Title: Homo sapiens Arf-GAP with SH3 domain, ANK repeat and PH domain-containing protein 3 (ASAP3) [Q8TDY4]

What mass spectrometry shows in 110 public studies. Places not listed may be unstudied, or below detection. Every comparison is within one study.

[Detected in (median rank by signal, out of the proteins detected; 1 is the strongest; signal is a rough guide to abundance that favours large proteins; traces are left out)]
synovial fibroblasts [rank 1500 of 6000 (1 study)]
MD55A3 cells [rank 2000 of 7700 (1 study)]
embryoid bodies [rank 2600 of 9500 (1 study)]
MDA-MB-468 cells [rank 3000 of 11000 (1 study)]
placenta barrier model [rank 2500 of 7200 (1 study)]
SaOS-2 cells [rank 2600 of 7000 (1 study)]
QH cells [rank 2000 of 3500 (1 study)]
sperm [rank 2900 of 6800 (2 studies, 1600 to 4300)]
iPSC-derived neuronal cells [rank 3200 of 7600 (1 study)]
1321N1 cells [rank 3900 of 11000 (1 study)]
synovial membrane [rank 3300 of 7000 (1 study)]
bone marrow mesenchymal stromal cells [rank 3000 of 5800 (1 study)]
BT-549 cells [rank 3500 of 7500 (1 study)]
midbrain organoids [rank 3400 of 6300 (1 study)]
MRC-5 cells [rank 3300 of 5900 (1 study)]
induced pluripotent stem cells [rank 3800 of 8000 (7 studies, 3200 to 5200)]
neural stem cells [rank 4100 of 8400 (2 studies, 4000 to 4200)]
cerebral organoids [rank 3900 of 7500 (3 studies, 3300 to 4600)]
MRC-5 cells (Homo sapiens with Simian adenovirus Y25 with Severe acute respiratory syndrome coronavirus 2) [rank 3500 of 5900 (1 study)]
MDA-MB-231 cells [rank 4100 of 7900 (4 studies, 3400 to 6200)]
fibroblasts [rank 3900 of 7300 (1 study)]
Huh7 cells [rank 4600 of 9800 (3 studies, 4100 to 6700)]
fibroblasts (Homo sapiens with Murine respirovirus) [rank 4000 of 7300 (1 study)]
hESC-derived organoids [rank 4000 of 7200 (1 study)]
organotypic epidermis [rank 3900 of 6700 (1 study)]
Hs 578T cells [rank 3500 of 5500 (1 study)]
Huh7 cells (Homo sapiens with MERS coronavirus) [rank 4000 of 6900 (1 study)]
cholangiocytes [rank 4200 of 7500 (1 study)]
HFFF-TERT fibroblasts (Homo sapiens with Human betaherpesvirus 5) [rank 4300 of 7800 (1 study)]
telencephalic organoids [rank 3800 of 5900 (1 study)]
skin organoid epidermis [rank 4200 of 7100 (1 study)]
HFFF-TERT fibroblasts [rank 4200 of 6900 (2 studies, 3000 to 5300)]
SK-BR-3 cells [rank 3800 of 5600 (1 study)]
HFFF-TERT fibroblasts (Homo sapiens with Vaccinia virus) [rank 4400 of 6900 (2 studies, 3300 to 5400)]
iPSC-derived myoblasts [rank 4000 of 5700 (1 study)]
articular chondrocytes [rank 4500 of 7200 (1 study)]
lentoid bodies [rank 5000 of 8700 (1 study)]
cultured adipocytes [rank 4200 of 6000 (1 study)]
mesenchymal stem cells [rank 4700 of 7500 (1 study)]
DAOY cells [rank 4600 of 7000 (1 study)]
mammary xenograft tumor (Homo sapiens with Mus musculus) [rank 4900 of 8100 (1 study)]
HEK293 cells [rank 5500 of 10000 (2 studies, 5100 to 5800)]
HAP1 cells [rank 5200 of 9000 (2 studies, 5200 to 5300)]
embryonic stem cells [rank 5200 of 9000 (3 studies, 4700 to 5300)]
U2OS cells [rank 5300 of 8700 (1 study)]
HFFF2 cells [rank 4600 of 6700 (1 study)]
D283 Med cells [rank 5500 of 9600 (1 study)]
EBC-1 cells [rank 4900 of 7100 (1 study)]
foreskin fibroblasts [rank 5500 of 9000 (1 study)]
HepG2 cells [rank 5300 of 7900 (8 studies, middle half 3700 to 5700)]
trophectoderm-like cells [rank 5600 of 8600 (1 study)]
iPSC-derived retinal pigment epithelium [rank 5200 of 7600 (1 study)]
liver endothelial cells [rank 5600 of 8400 (1 study)]
K562 cells [rank 5600 of 8200 (2 studies)]
lung endothelial cells [rank 5800 of 8500 (1 study)]
kidney endothelial cells [rank 5800 of 8500 (1 study)]
SK-MEL-28 cells [rank 6700 of 11000 (1 study)]
prostate cancer cells [rank 6400 of 9600 (1 study)]
HUVEC [rank 6200 of 8900 (2 studies, 5900 to 6400)]
SH-SY5Y cells [rank 6400 of 9400 (2 studies, 6300 to 6500)]
HCT116 cells [rank 7200 of 11000 (1 study)]

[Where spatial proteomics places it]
cytosol [U2OS cells, NCI-H2009 cells, SGBS adipocytes, SGBS preadipocytes]
cytosol, including cytoskeleton [HCC827 cells, MCF7 cells, NCI-H322 cells]

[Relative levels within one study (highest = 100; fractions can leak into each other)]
bone cancer cell lines 100, soft tissue cancer cell lines 86, pleura cancer cell lines 69, breast cancer cell lines 62, down to large intestine cancer cell lines 34
HCC70 cells 100, HCC1187 cells 44, HCC1937 cells 43, LCC2 cells 37, down to HCC1954 cells 28
MDA-MB-157 cells 100, T47D cells 88, HCC1419 cells 83, HCC38 cells 47, down to SUM149PT cells 34
MN-60 cells 100, NALM-6 cells 59, NALM-16 cells 54, MHH-CALL-2 cells 44, down to NALL-1 cells 9
white adipose tissue 100, stromal vascular fraction 32
fractions of neural stem cells: cytosol 100, whole 93, nucleus 20

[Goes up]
human A431 epidermoid carcinoma cells; gefitinib (48 h) vs untreated, both with control siRNA: 1.5-fold (n=3)
human A431 epidermoid carcinoma cells; gefitinib (48 h) vs untreated, both with BCL6 siRNA: 1.4-fold (n=3)
human ASC/TERT1 adipose-derived mesenchymal stem cells carrying an empty vector; osteogenic induction for 14 days vs growth medium (day 0), mock control cells: 3-fold (n=3)
human ASC/TERT1 adipose-derived mesenchymal stem cells carrying a control shRNA vector; osteogenic induction for 14 days vs growth medium (day 0), control shRNA cells: 3.7-fold (n=3)
human cerebral organoids derived from stem cells; day 120 vs day 0 of differentiation: 1.6-fold (n=4)
human GSC456 glioblastoma stem cells; YRDC knockdown vs control knockdown, both in high threonine medium: 1.3-fold (n=4)
human embryonic stem cell-derived skeletal muscle myotubes (GENEA016 line) differentiated in culture; testosterone, follistatin and myokine cocktail combined vs untreated: 1.8-fold (n=3)
human embryonic stem cell-derived skeletal muscle myotubes (GENEA016 line) differentiated in culture; follistatin vs untreated: 1.7-fold (n=3)
human HMC3 microglial cells; narciclasine (24 h) vs DMSO: 1.6-fold (n=3)
human HT-1080 fibrosarcoma cells; RSL3 vs vehicle (DMSO): 1.4-fold (n=3)
proliferative early-passage human IMR90 lung fibroblasts; serum starvation (0.01% FBS, 1 day) vs complete medium: 1.7-fold (n=3)
human iPSC-derived microglia-like cells; 1000 nM PTN vs untreated: 2.1-fold (n=4)
immortalized human KM155C25 skeletal muscle satellite cells; differentiation day 2 (48 h) vs proliferating myoblasts (day -1): 1.8-fold (n=3)
immortalized human KM155C25 skeletal muscle satellite cells; differentiation day 3 (72 h) vs proliferating myoblasts (day -1): 2.5-fold (n=3)
immortalized human KM155C25 skeletal muscle satellite cells; differentiation day 4 (96 h) vs proliferating myoblasts (day -1): 2.5-fold (n=3)
primary human myotubes differentiated in culture from skeletal muscle myoblasts in serum-free medium; day 10 vs day 1 of differentiation, with IGF1: 2.1-fold (n=4)
human OCI-Ly18 diffuse large B cell lymphoma cells; EZH2 inhibitor vs DMSO: quantified only in EZH2 inhibitor (n=4)
human ReNcell neural stem cells differentiated into neurons; day 3 vs day 0 of neuronal induction, 2D culture: 1.6-fold (n=2)
human ReNcell neural stem cells differentiated into neurons; day 8 vs day 0 of neuronal induction, 2D culture: 1.8-fold (n=2)
human SH-SY5Y neuroblastoma cells; differentiated vs undifferentiated, wild type: 1.8-fold (n=3)
full-thickness skin biopsies from leg wounds of healthy older adults; 2 days after wounding vs 1 day after wounding: 1.6-fold (n=14)
human VCaP prostate cancer cells after 2 days in hormone-deprived medium; 1 nM R1881 for 28 h vs DMSO: 1.6-fold (n=3)

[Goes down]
human 22Rv1 prostate cancer cells vs human RWPE-1 benign prostate epithelial cells; 22Rv1 prostate cancer cells vs benign RWPE-1 cells, both in MEM: quantified only in RWPE-1 MEM (n=3)
10-week cortical organoids differentiated from human induced pluripotent stem cells vs human induced pluripotent stem cells (UCLiOO017-A-1 line); cortical organoids (IDMA medium) vs undifferentiated iPSCs: 9.5-fold (n=3)
cultured human cells (FamB set); Torin plus ATR inhibitor vs Torin alone: 1.5-fold (n=4)
embryoid bodies differentiated from human hi12 iPSCs vs human hi12 induced pluripotent stem cells; embryoid bodies vs iPSCs: 1.5-fold (n=3)
human HCT-116 colon cancer cells; CB039 (24 h) vs DMSO: 2.3-fold (n=4)
human HCT-116 colon cancer cells; CB093 (24 h) vs DMSO: 1.9-fold (n=4)
proliferative early-passage human IMR90 lung fibroblasts; Inflachromene (5 days) vs untreated: 2-fold (n=3)
proliferative early-passage human IMR90 lung fibroblasts; hydrogen peroxide (2 h, lysed 24 h later) vs untreated: 1.5-fold (n=3)
human hiPSC-derived Ngn2-induced neurons vs human hiPSCs; Ngn2-induced neurons (18 days) vs hiPSCs: 2.3-fold (n=2)
H9 human embryonic stem cells differentiating into induced neurons by NGN2 induction; day 1 vs day 0 of neuronal differentiation: 1.3-fold (n=2)
H9 human embryonic stem cells differentiating into induced neurons by NGN2 induction; day 8 vs day 0 of neuronal differentiation: 1.3-fold (n=2)
H9 human embryonic stem cells differentiating into induced neurons by NGN2 induction; day 10 vs day 0 of neuronal differentiation: 1.4-fold (n=2)
H9 human embryonic stem cells differentiating into induced neurons by NGN2 induction; day 12 vs day 0 of neuronal differentiation: 1.5-fold (n=2)
human KOLF2.1J iPSCs differentiated into neurons in culture; day 3 of neuronal differentiation vs undifferentiated iPSCs: 2.1-fold (n=5)
human KOLF2.1J iPSCs differentiated into neurons in culture; day 7 of neuronal differentiation vs undifferentiated iPSCs: 3.3-fold (n=5)
human KOLF2.1J iPSCs differentiated into neurons in culture; day 14 of neuronal differentiation vs undifferentiated iPSCs: 2-fold (n=5)
human KOLF2.1J iPSCs differentiated into neurons in culture; day 21 of neuronal differentiation vs undifferentiated iPSCs: 2.2-fold (n=5)
human NGN3-inducible iPSC-derived neurons (NGN3m line) differentiated in culture; day 1 vs day 0 of doxycycline-induced NGN3 differentiation: quantified only in Day 0 (n=3)
human NGN3-inducible iPSC-derived neurons (NGN3m line) differentiated in culture; day 5 vs day 0 of doxycycline-induced NGN3 differentiation: quantified only in Day 0 (n=3)
human Ff-I01 iPSCs differentiated into hepatocyte-like cells in 2D culture; day 7 of differentiation vs day 0 iPSCs: 1.6-fold (n=3)
human Ff-I01 iPSCs differentiated into hepatocyte-like cells in 2D culture; day 9 of differentiation vs day 0 iPSCs: 1.3-fold (n=3)
human Ff-I01 iPSCs differentiated into hepatocyte-like cells in 2D culture; day 17 of differentiation vs day 0 iPSCs: 2-fold (n=2)
human LNCaP prostate cancer cells vs human RWPE-1 benign prostate epithelial cells; LNCaP prostate cancer cells vs benign RWPE-1 cells, both in MEM: quantified only in RWPE-1 MEM (n=3)
pancreatic cells differentiated in vitro from human embryonic stem cell line HUES8; day 59 duct-like organoids vs day 13 pancreatic progenitors: 2-fold (n=3)
single human RKO cells; fixed for 20 min (1) vs fresh: 1.6-fold (n=17)
in vitro differentiated human SGBS adipocytes; rosiglitazone vs DMSO (8 days): 1.5-fold (n=3)
human SUM159 breast cancer cells; MZ1-resistant vs parental: 2.1-fold (n=4)
human U251 glioblastoma cells under continuous temozolomide treatment; temozolomide for 6 days vs untreated: 1.5-fold (n=5)
human U251 glioblastoma cells under continuous temozolomide treatment; temozolomide for 10 days vs untreated: 1.5-fold (n=5)
human U251 glioblastoma cells under continuous temozolomide treatment; temozolomide for 21 days vs untreated: 1.6-fold (n=5)

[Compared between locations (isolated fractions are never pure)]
human neural stem cells; nucleus vs whole cell input: 4.3-fold lower (n=4)
human neural stem cells; nucleus vs cytosol: 4.8-fold lower (n=4)
Homo sapiens; fibroblast-like synoviocytes vs mesenchymal stromal cells: 4.7-fold higher (n=5)
Homo sapiens; whole adipose tissue vs stromal vascular fraction: 3.1-fold higher (n=7)

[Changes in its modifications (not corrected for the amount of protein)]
S286 phosphorylation (Q8TDY4): human HaCaT cells; 10% serum (10 min) vs untreated: 2.8-fold higher (n=4)
S286 phosphorylation (Q8TDY4): differentiated human SGBS adipocytes at day 12; 2 µM rosiglitazone vs solvent control: 1.9-fold lower (n=4)
S286 phosphorylation (Q8TDY4): differentiated human SGBS adipocytes at day 12 vs human SGBS preadipocytes; differentiated adipocytes (solvent) vs preadipocytes: 7-fold higher (n=4)
S862 phosphorylation (Q8TDY4): human retinal pigment epithelial cells; USP7 inhibitor (2 h) vs untreated: 1.7-fold higher (n=3)
S862 phosphorylation (Q8TDY4): human retinal pigment epithelial cells; USP7 inhibitor (4 h) vs untreated: 1.9-fold higher (n=2)
S862 phosphorylation (Q8TDY4): human pluripotent stem cells differentiating into cerebral organoids; 1 day vs 0 min of differentiation: 1.3-fold lower (n=4)
S862 phosphorylation (Q8TDY4): human pluripotent stem cells differentiating into cerebral organoids; 4 days vs 0 min of differentiation: 2.1-fold lower (n=4)
S862 phosphorylation (Q8TDY4): human SW837 colorectal cancer cells; MRTX1257 (72 h) vs DMSO: 1.5-fold higher (n=4)
Y733 phosphorylation (Q8TDY4): human HaCaT cells; 10% serum (10 min) vs untreated: 9-fold higher (n=4)
Y733 phosphorylation (Q8TDY4): human HepG2 cells; 10% serum (10 min) vs untreated: 3.7-fold higher (n=4)